# A0A131Y676, Putative salivary selenoprotein in Ixodes ricinus

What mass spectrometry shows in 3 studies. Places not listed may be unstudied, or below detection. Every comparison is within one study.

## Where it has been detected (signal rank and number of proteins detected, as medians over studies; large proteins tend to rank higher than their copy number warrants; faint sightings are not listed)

- midgut [rank 410 of 620 (2 studies, 250 to 570)]

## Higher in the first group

- 3 days of feeding vs unfed [midgut of adult female Ixodes ricinus ticks]: quantified only in 3 days fed (n=3)
- 5 days of feeding vs unfed [midgut of adult female Ixodes ricinus ticks]: quantified only in 5 days fed (n=3)
- 4 days after detachment vs unfed [midgut of adult female Ixodes ricinus ticks]: quantified only in 4 days after detach (n=3)
- 6 days after detachment vs unfed [midgut of adult female Ixodes ricinus ticks]: quantified only in 6 days after detach (n=3)
- 11 days after detachment vs unfed [midgut of adult female Ixodes ricinus ticks]: quantified only in 11 days after detach (n=3)